== EZHIP (EZH inhibitory protein) in Homo sapiens [Q86X51] ==

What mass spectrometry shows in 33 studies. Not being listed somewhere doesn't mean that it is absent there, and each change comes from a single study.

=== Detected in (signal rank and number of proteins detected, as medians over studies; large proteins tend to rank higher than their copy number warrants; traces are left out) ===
DAOY cells | no. 810 of 5900 (2 studies, 800 to 830)
U2OS cells | no. 1200 of 5200 (16 studies, middle half 1100 to 1600)
HepaRG cells | no. 1000 of 2200 (3 studies, 920 to 1100)
ERα-CALUX cells | no. 1900 of 4700 (1 study)

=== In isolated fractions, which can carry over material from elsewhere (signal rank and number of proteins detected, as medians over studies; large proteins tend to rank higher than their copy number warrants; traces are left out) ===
U2OS cells, nucleus | no. 200 of 3100 (1 study)
U2OS cells, SDS-insoluble fraction | no. 290 of 1000 (1 study)
U2OS cells, chromatin | no. 700 of 3600 (2 studies, 630 to 770)

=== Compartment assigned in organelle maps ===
nucleus/chromatin | U2OS cells
chromatin | U2OS cells

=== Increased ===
500 nM decitabine vs untreated, in human SKOV3-IP1 ovarian cancer cells: quantified only in decitabine (n=3)
2% DMSO vs N2B27 medium without DMSO, in human naive pluripotent stem cells differentiated in 2D culture toward trophectoderm: 1.8×

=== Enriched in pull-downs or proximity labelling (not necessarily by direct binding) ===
Flag-EZH2 pull-down vs untagged control, wild-type cells, in anti-FLAG pull-downs from nuclear extracts of human U2OS cells: 1600× (n=3)
RNF4-TULIP2 pull-down vs RNF4-TULIP2-ΔGG pull-down, in Ni-NTA pull-downs of RNF4-TULIP2 constructs from human U2OS cells: quantified only in RNF4-TULIP2 (n=2)
EdU-labelled nascent chromatin capture vs no-EdU control, in EdU-labelled nascent chromatin captured by iPOC from human U2OS cells: 4× (n=6)
YFP-PML pull-down vs wild-type control pull-down, both untreated, in anti-GFP nanobody pull-downs from nuclear extracts of human U2OS cells: 3.3× (n=4)
YFP-PML pull-down vs wild-type control pull-down, both treated with 1 uM arsenic for 2 h, in anti-GFP nanobody pull-downs from nuclear extracts of human U2OS cells: 3.6× (n=4)
TRF2 ChIP vs IgG ChIP, in anti-telomere-factor ChIP pull-downs of crosslinked chromatin from human U2OS cells: 6.6× (n=4)
TRF2 ChIP vs IgG ChIP, in anti-TRF2 ChIP from crosslinked human U2OS cells vs anti-IgG ChIP from crosslinked human U2OS cells: 6.2× (n=4)